Mus musculus Plekhh3 (Pleckstrin homology domain-containing family H member 3)

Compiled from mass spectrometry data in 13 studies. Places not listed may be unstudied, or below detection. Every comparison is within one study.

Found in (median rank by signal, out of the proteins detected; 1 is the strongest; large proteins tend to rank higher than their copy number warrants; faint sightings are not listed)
hepatoma cells: rank 2600 of 8600 (1 study)
E0771 cells: rank 2400 of 6000 (1 study)
Neuro-2a cells: rank 3500 of 7200 (2 studies, 3000 to 3900)
hippocampus: rank 3600 of 6700 (1 study)
kidney glomerulus: rank 4200 of 8800 (1 study)
glomeruli: rank 4500 of 9700 (1 study)
glomerulus: rank 3700 of 6300 (1 study)
MIN6 cells: rank 4700 of 8300 (1 study)
colon: rank 5500 of 8800 (1 study)
lung: rank 6200 of 9700 (1 study)

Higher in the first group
EpCAM+ colonic epithelial cells sorted from distal colon of C57BL/6 mice | wild-type C. rodentium-attached cells (6 dpi) vs uninfected | 1.3× (n=3)
EpCAM+ colonic epithelial cells sorted from distal colon of C57BL/6 mice | CRM12 C. rodentium-attached cells (6 dpi) vs uninfected | 1.4× (n=3)
immortalized adult-derived mouse microglial (IMG) cells | LPS (24 h) vs untreated, in Kdm5b knockout cells | 2.3× (n=3)

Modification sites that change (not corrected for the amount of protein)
S56 phosphorylation (Q8VCE9): muscle bundles of mice | compound 258 (30 min) vs vehicle (30 min) | 3.4× higher (n=5)